**Immortalized mouse macrophages: 6 h LPS vs unstimulated (wild type) [1-248 of 745]**

Wild-type immortalized mouse macrophages were exposed to 100 ng/ml lipopolysaccharide (LPS) for 6 hours and compared with unstimulated cells by label-free proteomics. LPS signals through Toll-like receptor 4 and its co-receptor CD14. This activates NF-κB-driven inflammatory genes and, through TRIF, a type I interferon response.

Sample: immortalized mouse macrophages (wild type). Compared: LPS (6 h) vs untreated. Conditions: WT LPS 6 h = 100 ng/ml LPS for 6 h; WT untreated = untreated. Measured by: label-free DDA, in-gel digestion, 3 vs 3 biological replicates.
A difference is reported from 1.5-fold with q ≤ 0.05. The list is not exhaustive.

Of 4886 proteins tested, 340 were higher and 405 lower in “WT LPS 6 h” than in “WT untreated”.

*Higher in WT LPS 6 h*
Ptgs2 – Prostaglandin G/H synthase 2 — 220×, 3/3 agree
Acod1 – Cis-aconitate decarboxylase — 73×, 3/3 agree
Timm17a – Mitochondrial import inner membrane translocase subunit Tim17-A — 27×, 3/3 agree
Fam241a – Uncharacterized protein FAM241A — 17×, 3/3 agree
Gle1 – mRNA export factor GLE1 — 14×, 3/3 agree
Nelfe – Negative elongation factor E — 11×, 3/3 agree
Saa3 – Serum amyloid A-3 protein — 10×, 3/3 agree
Cd14 – Monocyte differentiation antigen CD14 — 9.9×, 3/3 agree
Mcrip2 – MAPK regulated corepressor interacting protein 2 — 9.2×, 3/3 agree
Q9CYI0 – Protein Njmu-R1 — 9.2×, 3/3 agree
Ppp1r14b – Protein phosphatase 1 regulatory subunit 14B — 9.1×, 3/3 agree
Pias4 – E3 SUMO-protein ligase PIAS4 — 8.5×, 2/2 agree
Cd2bp2 – CD2 antigen cytoplasmic tail-binding protein 2 — 8.1×, 3/3 agree
Akap13 – A-kinase anchor protein 13 — 8×, 2/2 agree
Znf346 – Zinc finger protein 346 — 7.9×, 3/3 agree
E2f4 – Transcription factor E2F4 — 7.8×, 3/3 agree
Elf1 – ETS-related transcription factor Elf-1 — 7.2×, 3/3 agree
Ing5 – Inhibitor of growth protein 5 — 7.1×, 3/3 agree
Slc15a3 – Solute carrier family 15 member 3 — 6.9×, 3/3 agree
Ankh – Mineralization regulator ANKH — 6.6×, 2/2 agree
Aif1 – Allograft inflammatory factor 1 — 6.5×, 3/3 agree
Dctpp1 – dCTP pyrophosphatase 1 — 6×, 3/3 agree
Rpl36a – Large ribosomal subunit protein eL42 — 6×, 3/3 agree
Otud5 – OTU domain-containing protein 5 — 5.6×, 3/3 agree
Oasl1 – 2'-5'-oligoadenylate synthase-like protein 1 — 5.5×, 3/3 agree
Lrrc8d – Volume-regulated anion channel subunit LRRC8D — 5.1×, 3/3 agree
Icam1 – Intercellular adhesion molecule 1 — 5.1×, 3/3 agree
Cadm1 – Cell adhesion molecule 1 — 4.9×, 3/3 agree
Irgm1 – Immunity-related GTPase family M protein 1 — 4.9×, 3/3 agree
Reep4 – Receptor expression-enhancing protein 4 — 4.8×, 3/3 agree
Prkrip1 – PRKR-interacting protein 1 — 4.7×, 3/3 agree
Etnk1 – Ethanolamine kinase 1 — 4.6×, 3/3 agree
Tsr2 – Pre-rRNA-processing protein TSR2 homolog — 4.6×, 3/3 agree
Gpr84 – G-protein coupled receptor 84 — 4.4×, 3/3 agree
Znf330 – Zinc finger protein 330 — 4.3×, 3/3 agree
Atad5 – ATPase family AAA domain-containing protein 5 — 4.2×, 3/3 agree
Sash1 – SAM and SH3 domain-containing protein 1 — 4.2×, 3/3 agree
Pphln1 – Periphilin-1 — 4.2×, 3/3 agree
Mrpl50 – Large ribosomal subunit protein mL50 — 4.2×, 3/3 agree
Tma7 – Translation machinery-associated protein 7 — 4.2×, 3/3 agree
Znf280c – Zinc finger protein 280C — 4.1×, 3/3 agree
Cks2 – Cyclin-dependent kinases regulatory subunit 2 — 4.1×, 3/3 agree
Tssc4 – U5 small nuclear ribonucleoprotein TSSC4 — 3.9×, 3/3 agree
Marcksl1 – MARCKS-related protein — 3.9×, 3/3 agree
Ptpn18 – Tyrosine-protein phosphatase non-receptor type 18 — 3.8×, 3/3 agree
Smg5 – Nonsense-mediated mRNA decay factor SMG5 — 3.8×, 3/3 agree
Hikeshi – Protein Hikeshi — 3.8×, 3/3 agree
Asb6 – Ankyrin repeat and SOCS box protein 6 — 3.7×, 3/3 agree
Pinx1 – PIN2/TERF1-interacting telomerase inhibitor 1 — 3.7×, 3/3 agree
Fau – Ubiquitin-like FUBI-ribosomal protein eS30 fusion protein — 3.6×, 3/3 agree
Cnot3 – CCR4-NOT transcription complex subunit 3 — 3.6×, 3/3 agree
Mycbp – c-Myc-binding protein — 3.6×, 3/3 agree
Dpy30 – Protein dpy-30 homolog — 3.6×, 3/3 agree
Rpl39 – Large ribosomal subunit protein eL39 — 3.6×, 3/3 agree
Smndc1 – Survival of motor neuron-related-splicing factor 30 — 3.5×, 3/3 agree
Polr1d – DNA-directed RNA polymerases I and III subunit RPAC2 — 3.5×, 3/3 agree
Ccdc59 – Thyroid transcription factor 1-associated protein 26 — 3.5×, 3/3 agree
Hmgb3 – High mobility group protein B3 — 3.4×, 3/3 agree
Kansl2 – KAT8 regulatory NSL complex subunit 2 — 3.4×, 3/3 agree
Basp1 – Brain acid soluble protein 1 — 3.3×, 3/3 agree
Tmsb10 – Thymosin beta-10 — 3.3×, 3/3 agree
Mrfap1 – MORF4 family-associated protein 1 — 3.3×, 3/3 agree
Gpatch4 – G patch domain-containing protein 4 — 3.3×, 3/3 agree
Rpap2 – Putative RNA polymerase II subunit B1 CTD phosphatase Rpap2 — 3.2×, 3/3 agree
Nufip1 – FMR1-interacting protein NUFIP1 — 3.2×, 3/3 agree
Rbfox2 – RNA binding protein fox-1 homolog 2 — 3.2×, 3/3 agree
Stap1 – Signal-transducing adaptor protein 1 — 3.2×, 3/3 agree
Casp4 – Caspase-4 — 3.2×, 3/3 agree
Ppp3cb – Serine/threonine-protein phosphatase 2B catalytic subunit beta isoform — 3.1×, 3/3 agree
Irak3 – Interleukin-1 receptor-associated kinase 3 — 3.1×, 3/3 agree
Fiz1 – Flt3-interacting zinc finger protein 1 — 3.1×, 3/3 agree
Serf2 – Small EDRK-rich factor 2 — 3.1×, 3/3 agree
Rplp2 – Large ribosomal subunit protein P2 — 3.1×, 3/3 agree
Q9D937 – Uncharacterized protein C11orf98 homolog — 3×, 3/3 agree
Cpd – Carboxypeptidase D — 3×, 3/3 agree
Plscr1 – Phospholipid scramblase 1 — 3×, 3/3 agree
Tmsb4x – Thymosin beta-4 — 3×, 3/3 agree
Akt1s1 – Proline-rich AKT1 substrate 1 — 3×, 3/3 agree
Tox4 – TOX high mobility group box family member 4 — 3×, 3/3 agree
Marcks – Myristoylated alanine-rich C-kinase substrate — 3×, 3/3 agree
Atp5pf – ATP synthase peripheral stalk subunit F6, mitochondrial — 3×, 3/3 agree
Nudt4 – Diphosphoinositol polyphosphate phosphohydrolase 2 — 2.9×, 3/3 agree
Mlkl – Mixed lineage kinase domain-like protein — 2.9×, 3/3 agree
Ptma – Prothymosin alpha — 2.9×, 3/3 agree
Cks1b – Cyclin-dependent kinases regulatory subunit 1 — 2.9×, 3/3 agree
Dr1 – Protein Dr1 — 2.8×, 3/3 agree
Reps1 – RalBP1-associated Eps domain-containing protein 1 — 2.8×, 3/3 agree
Dtnbp1 – Dysbindin — 2.8×, 3/3 agree
Il1a – Interleukin-1 alpha — 2.8×, 3/3 agree
Pilra – Paired immunoglobulin-like type 2 receptor alpha — 2.8×, 3/3 agree
Pdcd2l – Programmed cell death protein 2-like — 2.8×, 3/3 agree
Limd2 – LIM domain-containing protein 2 — 2.8×, 3/3 agree
Rpl27a – Large ribosomal subunit protein uL15 — 2.8×, 3/3 agree
Tnf – Tumor necrosis factor — 2.7×, 3/3 agree
Szrd1 – SUZ RNA-binding domain-containing — 2.7×, 3/3 agree
Sugp1 – SURP and G-patch domain-containing protein 1 — 2.7×, 3/3 agree
Tlr2 – Toll-like receptor 2 — 2.7×, 3/3 agree
Ckap2l – Cytoskeleton-associated protein 2-like — 2.7×, 3/3 agree
Ccdc43 – Coiled-coil domain-containing protein 43 — 2.6×, 3/3 agree
Hmga1 – High mobility group protein HMG-I/HMG-Y — 2.6×, 3/3 agree
Lcp2 – Lymphocyte cytosolic protein 2 — 2.6×, 3/3 agree
Nfkb2 – Nuclear factor NF-kappa-B p100 subunit — 2.6×, 3/3 agree
Arpp19 – cAMP-regulated phosphoprotein 19 — 2.6×, 3/3 agree
Pisd – Phosphatidylserine decarboxylase proenzyme, mitochondrial — 2.6×, 3/3 agree
Rab11fip1 – Rab11 family-interacting protein 1 — 2.6×, 3/3 agree
Itga5 – Integrin alpha-5 — 2.6×, 3/3 agree
Cebpb – CCAAT/enhancer-binding protein beta — 2.6×, 3/3 agree
H2aj – Histone H2A.J — 2.6×, 3/3 agree
Ifitm3 – Interferon-induced transmembrane protein 3 — 2.5×, 3/3 agree
Kat7 – Histone acetyltransferase KAT7 — 2.5×, 3/3 agree
Ttpal – Alpha-tocopherol transfer protein-like — 2.5×, 3/3 agree
Ric8a – Chaperone Ric-8A — 2.5×, 3/3 agree
Cr1l – Complement component receptor 1-like protein — 2.5×, 3/3 agree
Sec61b – Protein transport protein Sec61 subunit beta — 2.5×, 3/3 agree
Cggbp1 – CGG triplet repeat-binding protein 1 — 2.5×, 3/3 agree
Llph – Protein LLP homolog — 2.5×, 3/3 agree
Trafd1 – TRAF-type zinc finger domain-containing protein 1 — 2.5×, 3/3 agree
Hirip3 – HIRA-interacting protein 3 — 2.5×, 3/3 agree
Cd63 – CD63 antigen — 2.5×, 3/3 agree

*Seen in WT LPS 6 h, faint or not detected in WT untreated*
Il1b – Interleukin-1 beta — 3/3 replicates
Cxcl10 – C-X-C motif chemokine 10 — 3/3 replicates
Apobec3 – DNA dC->dU-editing enzyme APOBEC-3 — 3/3 replicates
Bloc1s3 – Biogenesis of lysosome-related organelles complex 1 subunit 3 — 3/3 replicates
Sdc4 – Syndecan-4 — 3/3 replicates
Cebpd – CCAAT/enhancer-binding protein delta — 3/3 replicates
Med18 – Mediator of RNA polymerase II transcription subunit 18 — 3/3 replicates
Isg15 – Ubiquitin-like protein ISG15 — 3/3 replicates
Reep6 – Receptor expression-enhancing protein 6 — 3/3 replicates
Ppfia2 – Liprin-alpha-2 — 3/3 replicates
Poglut3 – Protein O-glucosyltransferase 3 — 3/3 replicates

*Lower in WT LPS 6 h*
Zdhhc21 – Palmitoyltransferase ZDHHC21 — 14×, 3/3 agree
Atp2a3 – Sarcoplasmic/endoplasmic reticulum calcium ATPase 3 — 13×, 3/3 agree
Pgpep1 – Pyroglutamyl-peptidase 1 — 11×, 3/3 agree
Rptor – Regulatory-associated protein of mTOR — 8.8×, 3/3 agree
Tgfbi – Transforming growth factor-beta-induced protein ig-h3 — 7.6×, 3/3 agree
Slc50a1 – Sugar transporter SWEET1 — 7.5×, 2/2 agree
Eif2d – Eukaryotic translation initiation factor 2D — 7×, 3/3 agree
Acox3 – Peroxisomal acyl-coenzyme A oxidase 3 — 5.6×, 3/3 agree
Tmem177 – Transmembrane protein 177 — 5.5×, 3/3 agree
Il16 – Pro-interleukin-16 — 5.4×, 2/2 agree
Ndrg1 – Protein NDRG1 — 5.3×, 3/3 agree
Mtfr1l – Mitochondrial fission regulator 1-like — 5.3×, 3/3 agree
Ppp2r2d – Serine/threonine-protein phosphatase 2A 55 kDa regulatory subunit B delta isoform — 5.3×, 2/2 agree
Aldh6a1 – Methylmalonate-semialdehyde/malonate-semialdehyde dehydrogenase [acylating], mitochondrial — 5.3×, 2/2 agree
Mapkap1 – Target of rapamycin complex 2 subunit MAPKAP1 — 5×, 3/3 agree
Mfsd5 – Molybdate-anion transporter — 4.8×, 3/3 agree
Fn1 – Fibronectin — 4.8×, 3/3 agree
Elmo2 – Engulfment and cell motility protein 2 — 4.7×, 3/3 agree
Tap1 – Antigen peptide transporter 1 — 4.5×, 3/3 agree
Mettl26 – Methyltransferase-like 26 — 4.5×, 3/3 agree
Efemp1 – EGF-containing fibulin-like extracellular matrix protein 1 — 4.5×, 2/2 agree
Kgd4 – Alpha-ketoglutarate dehydrogenase component 4 — 4.4×, 3/3 agree
Mrpl48 – Large ribosomal subunit protein mL48 — 4.4×, 3/3 agree
Q8R092 – Protein C1orf43 homolog — 4.4×, 3/3 agree
Ap5z1 – AP-5 complex subunit zeta-1 — 4.4×, 3/3 agree
Tap2 – Antigen peptide transporter 2 — 4.3×, 3/3 agree
Cox6a1 – Cytochrome c oxidase subunit 6A1, mitochondrial — 4.2×, 3/3 agree
Nbea – Neurobeachin — 4.1×, 3/3 agree
Armh3 – Armadillo-like helical domain-containing protein 3 — 4.1×, 3/3 agree
Prune1 – Exopolyphosphatase PRUNE1 — 4×, 3/3 agree
Clybl – Citramalyl-CoA lyase, mitochondrial — 3.8×, 3/3 agree
S100a1 – Protein S100-A1 — 3.8×, 3/3 agree
Cit – Citron Rho-interacting kinase — 3.8×, 2/2 agree
Sphk2 – Sphingosine kinase 2 — 3.8×, 3/3 agree
Cbr2 – Carbonyl reductase [NADPH] 2 — 3.7×, 3/3 agree
Rps6ka5 – Ribosomal protein S6 kinase alpha-5 — 3.7×, 3/3 agree
Tmem126b – Complex I assembly factor TMEM126B, mitochondrial — 3.7×, 3/3 agree
Scarb2 – Lysosome membrane protein 2 — 3.7×, 3/3 agree
Atp2a1 – Sarcoplasmic/endoplasmic reticulum calcium ATPase 1 — 3.6×, 3/3 agree
Smpdl3a – Cyclic GMP-AMP phosphodiesterase SMPDL3A — 3.6×, 3/3 agree
Tbl1xr1 – F-box-like/WD repeat-containing protein TBL1XR1 — 3.6×, 3/3 agree
Ncor2 – Nuclear receptor corepressor 2 — 3.5×, 3/3 agree
Fancg – Fanconi anemia group G protein homolog — 3.5×, 3/3 agree
Tcf25 – Ribosome quality control complex subunit TCF25 — 3.5×, 3/3 agree
Rps19bp1 – Active regulator of SIRT1 — 3.5×, 3/3 agree
Ldlrap1 – Low density lipoprotein receptor adapter protein 1 — 3.5×, 3/3 agree
Acot2 – Acyl-coenzyme A thioesterase 2, mitochondrial — 3.4×, 3/3 agree
F13a1 – Coagulation factor XIII A chain — 3.4×, 3/3 agree
Galns – N-acetylgalactosamine-6-sulfatase — 3.4×, 3/3 agree
Ankrd28 – Serine/threonine-protein phosphatase 6 regulatory ankyrin repeat subunit A — 3.4×, 3/3 agree
Derl1 – Derlin-1 — 3.4×, 3/3 agree
Trabd – TraB domain-containing protein — 3.4×, 3/3 agree
Mical1 – [F-actin]-monooxygenase MICAL1 — 3.3×, 3/3 agree
Arg1 – Arginase-1 — 3.3×, 3/3 agree
Gramd1b – Protein Aster-B — 3.3×, 3/3 agree
Ints3 – Integrator complex subunit 3 — 3.2×, 3/3 agree
Elovl1 – Very long chain fatty acid elongase 1 — 3.2×, 3/3 agree
Apobr – Apolipoprotein B receptor — 3.2×, 3/3 agree
Csad – Cysteine sulfinic acid decarboxylase — 3.2×, 2/2 agree
Gale – UDP-glucose 4-epimerase — 3.1×, 3/3 agree
Eml2 – Echinoderm microtubule-associated protein-like 2 — 3.1×, 3/3 agree
Casp6 – Caspase-6 — 3.1×, 3/3 agree
Slc37a2 – Glucose-6-phosphate exchanger SLC37A2 — 3.1×, 3/3 agree
Tradd – Tumor necrosis factor receptor type 1-associated DEATH domain protein — 3.1×, 3/3 agree
Hsd17b8 – (3R)-3-hydroxyacyl-CoA dehydrogenase — 3×, 3/3 agree
Rab11fip5 – Rab11 family-interacting protein 5 — 3×, 3/3 agree
Isoc2b – Isochorismatase domain-containing protein 2B — 3×, 2/2 agree
Btf3l4 – Transcription factor BTF3 homolog 4 — 3×, 3/3 agree
Gnpda1 – Glucosamine-6-phosphate deaminase 1 — 3×, 3/3 agree
Luc7l – Putative RNA-binding protein Luc7-like 1 — 3×, 3/3 agree
Cd84 – SLAM family member 5 — 2.9×, 3/3 agree
Nudt14 – Uridine diphosphate glucose pyrophosphatase NUDT14 — 2.9×, 3/3 agree
Rsrc1 – Serine/Arginine-related protein 53 — 2.9×, 2/2 agree
Csf1r – Macrophage colony-stimulating factor 1 receptor — 2.9×, 3/3 agree
Lyz2 – Lysozyme C-2 — 2.9×, 3/3 agree
Ncor1 – Nuclear receptor corepressor 1 — 2.9×, 3/3 agree
Rusf1 – RUS family member 1 — 2.8×, 3/3 agree
Map2k1 – Dual specificity mitogen-activated protein kinase kinase 1 — 2.8×, 3/3 agree
Vsir – V-type immunoglobulin domain-containing suppressor of T-cell activation — 2.8×, 3/3 agree
Rraga – Ras-related GTP-binding protein A — 2.8×, 3/3 agree
Arrdc1 – Arrestin domain-containing protein 1 — 2.8×, 2/2 agree
Thoc5 – THO complex subunit 5 homolog — 2.8×, 3/3 agree
Ppl – Periplakin — 2.8×, 3/3 agree
Cds2 – Phosphatidate cytidylyltransferase 2 — 2.8×, 3/3 agree
Polr3b – DNA-directed RNA polymerase III subunit RPC2 — 2.8×, 3/3 agree
Ldhb – L-lactate dehydrogenase B chain — 2.7×, 2/2 agree
Man2c1 – Alpha-mannosidase 2C1 — 2.7×, 3/3 agree
Pno1 – RNA-binding protein PNO1 — 2.7×, 3/3 agree
Irgq – Immunity-related GTPase family Q protein — 2.7×, 3/3 agree
Pde2a – cGMP-dependent 3',5'-cyclic phosphodiesterase — 2.7×, 3/3 agree
Naf1 – H/ACA ribonucleoprotein complex non-core subunit NAF1 — 2.7×, 3/3 agree
Rabl3 – Rab-like protein 3 — 2.7×, 3/3 agree
Tspo – Translocator protein — 2.7×, 3/3 agree
Tp53rkb – EKC/KEOPS complex subunit Tp53rkb — 2.7×, 3/3 agree
Adss1 – Adenylosuccinate synthetase isozyme 1 — 2.7×, 3/3 agree
Sae1 – SUMO-activating enzyme subunit 1 — 2.7×, 3/3 agree
Prkci – Protein kinase C iota type — 2.7×, 3/3 agree
Atg7 – Ubiquitin-like modifier-activating enzyme ATG7 — 2.6×, 3/3 agree
Anxa2 – Annexin A2 — 2.6×, 3/3 agree
Paox – Peroxisomal N(1)-acetyl-spermine/spermidine oxidase — 2.6×, 3/3 agree
Ankrd52 – Serine/threonine-protein phosphatase 6 regulatory ankyrin repeat subunit C — 2.6×, 3/3 agree
Ppcs – Phosphopantothenate--cysteine ligase — 2.6×, 3/3 agree
Sdhd – Succinate dehydrogenase [ubiquinone] cytochrome b small subunit, mitochondrial — 2.6×, 3/3 agree
Rab3il1 – Guanine nucleotide exchange factor for Rab-3A — 2.6×, 3/3 agree
Cul2 – Cullin-2 — 2.6×, 3/3 agree
Hsdl2 – Hydroxysteroid dehydrogenase-like protein 2 — 2.6×, 3/3 agree
Decr2 – Peroxisomal 2,4-dienoyl-CoA reductase [(3E)-enoyl-CoA-producing] — 2.6×, 3/3 agree
Dnase2 – Deoxyribonuclease-2-alpha — 2.6×, 3/3 agree
Dhdh – Trans-1,2-dihydrobenzene-1,2-diol dehydrogenase — 2.6×, 3/3 agree
Fgd3 – FYVE, RhoGEF and PH domain-containing protein 3 — 2.6×, 3/3 agree
Ptgr2 – Prostaglandin reductase 2 — 2.5×, 3/3 agree
Ptpmt1 – Phosphatidylglycerophosphatase and protein-tyrosine phosphatase 1 — 2.5×, 3/3 agree
Gna12 – Guanine nucleotide-binding protein subunit alpha-12 — 2.5×, 3/3 agree
Plekha1 – Pleckstrin homology domain-containing family A member 1 — 2.5×, 3/3 agree
Timm17b – Mitochondrial import inner membrane translocase subunit Tim17-B — 2.5×, 3/3 agree
Itgb2 – Integrin beta-2 — 2.4×, 3/3 agree
Deptor – DEP domain-containing mTOR-interacting protein — 2.4×, 3/3 agree
Alox5ap – Arachidonate 5-lipoxygenase-activating protein — 2.4×, 3/3 agree

The induced proteins include hallmark LPS targets: COX-2 (Ptgs2), itaconate-producing Acod1, IL-1β, the chemokine Cxcl10, ISG15, Oasl1, ICAM-1 and Saa3. These span both the NF-κB and interferon arms of TLR4 signalling. Among the decreases are extracellular-matrix proteins such as fibronectin and Tgfbi, and the peptide transporters Tap1 and Tap2.